== ACAT2 (Acetyl-CoA acetyltransferase 2), Sus scrofa ==

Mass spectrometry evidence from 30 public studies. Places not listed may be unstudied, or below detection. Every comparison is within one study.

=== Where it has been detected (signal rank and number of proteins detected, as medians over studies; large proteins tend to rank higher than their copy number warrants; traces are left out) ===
* pancreatic ductal organoids | #280 of 8300 (1 study)
* IPEC-J2 cells | #140 of 2000 (1 study)
* liver | #210 of 3700 (2 studies, 190 to 230)
* IPEC-J2 cells (Sus scrofa with Salmonella enterica) | #240 of 2100 (1 study)
* cerebral cortex | #450 of 4600 (1 study)
* caudate nucleus | #570 of 5100 (1 study)
* distal colon | #560 of 3200 (1 study)
* pancreas | #880 of 6500 (2 studies)
* stomach pylorus | #640 of 3000 (1 study)
* cecum | #830 of 3500 (1 study)
* blood plasma | #450 of 1000 (1 study)
* lung lower lobe | #800 of 3200 (1 study)
* lung upper lobe | #800 of 2900 (1 study)
* duodenum | #880 of 3500 (1 study)
* lung | #1000 of 4200 (2 studies, 940 to 1100)
* peripheral blood mononuclear cells | #850 of 2800 (1 study)
* proximal colon | #940 of 3500 (1 study)
* lung | #1100 of 4600 (1 study)
* jejunum | #1000 of 3500 (1 study)
* ileum | #1000 of 3300 (1 study)
* anterior pituitary cells | #1500 of 6400 (1 study)
* sperm | #820 of 1700 (1 study)
* jejunum (Sus scrofa domesticus with Porcine epidemic diarrhea virus) | #730 of 1300 (1 study)
* jejunum | #760 of 1300 (1 study)
* pituitary gland | #1800 of 6400 (1 study)
* kidney | #1400 of 3300 (1 study)
* sperm | #980 of 1500 (2 studies, 810 to 1100)
* endometrium | #2100 of 5100 (1 study)
* right atrium | #2200 of 5200 (1 study)
* breast | #1400 of 2200 (1 study)
* left ventricle | #2300 of 5000 (1 study)
* left atrium | #2400 of 5200 (1 study)
* longissimus dorsi muscle | #2400 of 5100 (1 study)
* airway leukocytes | #1700 of 2400 (1 study)
* granulosa cells | #2300 of 4300 (1 study)
* right ventricle | #2600 of 5000 (1 study)

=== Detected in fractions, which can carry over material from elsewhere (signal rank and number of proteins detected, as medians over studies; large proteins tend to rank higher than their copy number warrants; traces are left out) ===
* liver, cytosol | #180 of 1300 (1 study)
* seminal plasma, extracellular vesicles | #330 of 1700 (1 study)
* liver, microsomes | #420 of 1600 (1 study)

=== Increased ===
* abdominal sepsis with early APRV vs sham laparotomy, in blood plasma of female Yorkshire pigs depleted of abundant proteins, 36 h into the experiment: 5.6-fold (n=4)